# Streptomyces coelicolor DNA-binding response regulator MtrA (SCO3013)

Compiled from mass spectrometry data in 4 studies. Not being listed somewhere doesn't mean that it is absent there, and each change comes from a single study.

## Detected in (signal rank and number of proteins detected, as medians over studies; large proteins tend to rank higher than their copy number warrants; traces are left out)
cultured cells; rank 440 of 1900 (4 studies, 260 to 930)

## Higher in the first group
Streptomyces coelicolor colonies grown on SFM agar; strain 2H1A vs wild type: 1.6x (n=3)
Streptomyces coelicolor colonies grown on SFM agar; strain 8H1B vs wild type: 1.7x (n=3)
Streptomyces coelicolor colonies grown on SFM agar; strain 9H1B vs wild type: 1.7x (n=3)